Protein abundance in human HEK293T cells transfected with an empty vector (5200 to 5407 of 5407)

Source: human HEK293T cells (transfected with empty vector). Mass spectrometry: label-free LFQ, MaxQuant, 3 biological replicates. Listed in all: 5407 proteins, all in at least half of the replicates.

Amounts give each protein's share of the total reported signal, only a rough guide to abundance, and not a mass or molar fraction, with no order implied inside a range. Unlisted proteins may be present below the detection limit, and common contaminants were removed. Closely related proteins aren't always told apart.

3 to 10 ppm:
  AASDH Beta-alanine-activating enzyme
  ACAD10 Acyl-CoA dehydrogenase family member 10
  ACTR3B/ACTR3C Actin-related protein 3B
  ADAT3 Probable inactive tRNA-specific adenosine deaminase-like protein 3
  ALS2 Alsin
  APTX Aprataxin
  ARHGEF11 Rho guanine nucleotide exchange factor 11
  ARL5B ADP-ribosylation factor-like protein 5B
  ASB6 Ankyrin repeat and SOCS box protein 6
  ATAD2B ATPase family AAA domain-containing protein 2B
  ATAT1 Alpha-tubulin N-acetyltransferase 1
  ATP7B Copper-transporting ATPase 2
  BARD1 BRCA1-associated RING domain protein 1
  BIRC2 Baculoviral IAP repeat-containing protein 2
  BTBD1 BTB/POZ domain-containing protein 1
  C6orf89 Bombesin receptor-activated protein C6orf89
  CABIN1 Calcineurin-binding protein cabin-1
  CASKIN2 Caskin-2
  CASP10 Caspase-10
  CCNB2 G2/mitotic-specific cyclin-B2
  CDK5RAP1 Mitochondrial tRNA methylthiotransferase CDK5RAP1
  CECR2 Chromatin remodeling regulator CECR2
  CENPI Centromere protein I
  CEP85 Centrosomal protein of 85 kDa
  CHDH Choline dehydrogenase, mitochondrial
  CLN5 Bis(monoacylglycero)phosphate synthase CLN5
  CLSPN Claspin
  COMMD7 COMM domain-containing protein 7
  CPNE2 Copine-2
  CRYBG3 Very large A-kinase anchor protein
  CUL7 Cullin-7
  CYLD Ubiquitin carboxyl-terminal hydrolase CYLD
  DCAF10 DDB1- and CUL4-associated factor 10
  DCAF11 DDB1- and CUL4-associated factor 11
  DENND11 DENN domain-containing protein 11
  DGKH Diacylglycerol kinase eta
  DNA2 DNA replication ATP-dependent helicase/nuclease DNA2
  DPH3 Diphthamide biosynthesis protein 3
  EDRF1 Erythroid differentiation-related factor 1
  EEF1AKMT4 EEF1A lysine methyltransferase 4
  EGFR Epidermal growth factor receptor
  ESCO2 N-acetyltransferase ESCO2
  FBXL20 F-box/LRR-repeat protein 20
  FN1 Fibronectin
  FTL Ferritin light chain
  FUCA1 Tissue alpha-L-fucosidase
  FUT8 Alpha-(1,6)-fucosyltransferase
  GALT Galactose-1-phosphate uridylyltransferase
  GATA6 Transcription factor GATA-6
  GATAD1 GATA zinc finger domain-containing protein 1
  GLCCI1 Glucocorticoid-induced transcript 1 protein
  GPAT3 Glycerol-3-phosphate acyltransferase 3
  GPCPD1 Glycerophosphocholine phosphodiesterase GPCPD1
  GSE1 Genetic suppressor element 1
  GTF2H4 General transcription factor IIH subunit 4
  GTPBP8 GTP-binding protein 8
  HASPIN Serine/threonine-protein kinase haspin
  HELZ2 3'-5' exoribonuclease HELZ2
  HOMER2 Homer protein homolog 2
  HPS5 BLOC-2 complex member HPS5
  HPS6 BLOC-2 complex member HPS6
  HSD17B8 (3R)-3-hydroxyacyl-CoA dehydrogenase
  HYKK Hydroxylysine kinase
  IFNGR1 Interferon gamma receptor 1
  IFT70A Intraflagellar transport protein 70A
  INTS15 Integrator complex subunit 15
  INTS6L Integrator complex subunit 6-like
  ITFG1 T-cell immunomodulatory protein
  IVNS1ABP Influenza virus NS1A-binding protein
  KATNAL1 Katanin p60 ATPase-containing subunit A-like 1
  KBTBD6/KBTBD7 Kelch repeat and BTB domain-containing protein 6
  KDM4B Lysine-specific demethylase 4B
  KHNYN Protein KHNYN
  KIAA1671 Uncharacterized protein KIAA1671
  KIAA2013 Uncharacterized protein KIAA2013
  KIF20A Kinesin-like protein KIF20A
  LAMB1 Laminin subunit beta-1
  LDLR Low-density lipoprotein receptor
  LENG9 Leukocyte receptor cluster member 9
  LMBRD2 G-protein coupled receptor-associated protein LMBRD2
  LPIN1 Phosphatidate phosphatase LPIN1
  LRP1 Prolow-density lipoprotein receptor-related protein 1
  LRRC20 Leucine-rich repeat-containing protein 20
  LRRC8A Volume-regulated anion channel subunit LRRC8A
  LXN Latexin
  MAGI1 Membrane-associated guanylate kinase, WW and PDZ domain-containing protein 1
  MAN2C1 Alpha-mannosidase 2C1
  MAPKAPK3 MAP kinase-activated protein kinase 3
  MBD2 Methyl-CpG-binding domain protein 2
  MBOAT2 Membrane-bound glycerophospholipid O-acyltransferase 2
  MCEE Methylmalonyl-CoA epimerase, mitochondrial
  MED6 Mediator of RNA polymerase II transcription subunit 6
  MFSD8 Major facilitator superfamily domain-containing protein 8
  MTHFR Methylenetetrahydrofolate reductase (NADPH)
  NDOR1 NADPH-dependent diflavin oxidoreductase 1
  NLRX1 NLR family member X1
  NOCT Nocturnin
  NRBF2 Nuclear receptor-binding factor 2
  OSBPL6 Oxysterol-binding protein-related protein 6
  PAAT ATPase PAAT
  PABIR1 PPP2R1A-PPP2R2A-interacting phosphatase regulator 1
  PACS1 Phosphofurin acidic cluster sorting protein 1
  PANK1 Pantothenate kinase 1
  PANK3 Pantothenate kinase 3
  PANX1 Pannexin-1
  PARL Presenilin-associated rhomboid-like protein, mitochondrial
  PBLD Phenazine biosynthesis-like domain-containing protein
  PCGF5 Polycomb group RING finger protein 5
  PDCD7 Programmed cell death protein 7
  PDK1 [Pyruvate dehydrogenase (acetyl-transferring)] kinase isozyme 1, mitochondrial
  PEX1 Peroxisomal ATPase PEX1
  PEX7 Peroxisomal targeting signal 2 receptor
  PHC3 Polyhomeotic-like protein 3
  PHF21A PHD finger protein 21A
  PHYH Phytanoyl-CoA dioxygenase, peroxisomal
  PIAS2 E3 SUMO-protein ligase PIAS2
  PIGA Phosphatidylinositol N-acetylglucosaminyltransferase subunit A
  PLEKHA1 Pleckstrin homology domain-containing family A member 1
  PMS1 PMS1 protein homolog 1
  POT1 Protection of telomeres protein 1
  PPP1R35 Protein phosphatase 1 regulatory subunit 35
  PPP1R3D Protein phosphatase 1 regulatory subunit 3D
  PRKG1 cGMP-dependent protein kinase 1
  PRNP Major prion protein
  PSTPIP2 Proline-serine-threonine phosphatase-interacting protein 2
  PTDSS2 Phosphatidylserine synthase 2
  PTP4A1 Protein tyrosine phosphatase type IVA 1
  PTPRA Receptor-type tyrosine-protein phosphatase alpha
  PTS 6-pyruvoyl tetrahydrobiopterin synthase
  R3HDM1 R3H domain-containing protein 1
  RAB27A Ras-related protein Rab-27A
  RAB34 Ras-related protein Rab-34
  RAD51 DNA repair protein RAD51 homolog 1
  RBM20 RNA-binding protein 20
  RBM23 Probable RNA-binding protein 23
  RBMS2 RNA-binding motif, single-stranded-interacting protein 2
  RBP1 Retinol-binding protein 1
  RECQL4 ATP-dependent DNA helicase Q4
  RGP1 RAB6A-GEF complex partner protein 2
  RIC8B Chaperone Ric-8B
  RIPOR1 Rho family-interacting cell polarization regulator 1
  RMI2 RecQ-mediated genome instability protein 2
  RPS6KB2 Ribosomal protein S6 kinase beta-2
  SCAP Sterol regulatory element-binding protein cleavage-activating protein
  SEC11C Signal peptidase complex catalytic subunit SEC11C
  SETD1B Histone-lysine N-methyltransferase SETD1B
  SFMBT2 Scm-like with four MBT domains protein 2
  SH2B1 SH2B adapter protein 1
  SH3GL3 Endophilin-A3
  SIL1 Nucleotide exchange factor SIL1
  SIN3B Paired amphipathic helix protein Sin3b
  SLC12A4 Solute carrier family 12 member 4
  SLC15A4 Solute carrier family 15 member 4
  SLC20A1 Sodium-dependent phosphate transporter 1
  SLC26A2 Sulfate transporter
  SLC30A5 Proton-coupled zinc antiporter SLC30A5
  SPAG1 Sperm-associated antigen 1
  SPINDOC Spindlin interactor and repressor of chromatin-binding protein
  SPTY2D1 Protein SPT2 homolog
  STARD10 START domain-containing protein 10
  STRADA STE20-related kinase adapter protein alpha
  SUMF1 Formylglycine-generating enzyme
  SUPT20H Transcription factor SPT20 homolog
  SUV39H2 Histone-lysine N-methyltransferase SUV39H2
  TADA2B Transcriptional adapter 2-beta
  TAF1C TATA box-binding protein-associated factor RNA polymerase I subunit C
  TAOK2 Serine/threonine-protein kinase TAO2
  TAOK3 Serine/threonine-protein kinase TAO3
  TBC1D17 TBC1 domain family member 17
  TEPSIN AP-4 complex accessory subunit Tepsin
  TGS1 Trimethylguanosine synthase
  THAP12 52 kDa repressor of the inhibitor of the protein kinase
  TJAP1 Tight junction-associated protein 1
  TM9SF1 Transmembrane 9 superfamily member 1
  TMEM177 Transmembrane protein 177
  TMEM50A Transmembrane protein 50A
  TMPPE Transmembrane protein with metallophosphoesterase domain
  TRADD Tumor necrosis factor receptor type 1-associated DEATH domain protein
  TRPT1 tRNA 2'-phosphotransferase 1
  TSR3 18S rRNA aminocarboxypropyltransferase
  TTC39C Tetratricopeptide repeat protein 39C
  TXNDC15 Thioredoxin domain-containing protein 15
  UBL7 Ubiquitin-like protein 7
  UEVLD Ubiquitin-conjugating enzyme E2 variant 3
  UGT8 2-hydroxyacylsphingosine 1-beta-galactosyltransferase
  UNC13B Protein unc-13 homolog B
  UNC5B Netrin receptor UNC5B
  URGCP Up-regulator of cell proliferation
  UXS1 UDP-glucuronic acid decarboxylase 1
  VHL von Hippel-Lindau disease tumor suppressor
  VPS39 Vam6/Vps39-like protein
  VRK3 Serine/threonine-protein kinase VRK3
  WDR35 WD repeat-containing protein 35
  WDR81 WD repeat-containing protein 81
  WNK3 Serine/threonine-protein kinase WNK3
  XRCC3 DNA repair protein XRCC3
  YIPF3 Protein YIPF3
  ZBTB2 Zinc finger and BTB domain-containing protein 2
  ZFHX4 Zinc finger homeobox protein 4
  ZKSCAN1 Zinc finger protein with KRAB and SCAN domains 1
  ZKSCAN8 Zinc finger protein with KRAB and SCAN domains 8
  ZNF316 Zinc finger protein 316
  ZNF451 E3 SUMO-protein ligase ZNF451
  ZNF516 Zinc finger protein 516
  ZNF574 Zinc finger protein 574
  ZZZ3 ZZ-type zinc finger-containing protein 3

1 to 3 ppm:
  NPHP3 Nephrocystin-3
  NSD1 Histone-lysine N-methyltransferase, H3 lysine-36 specific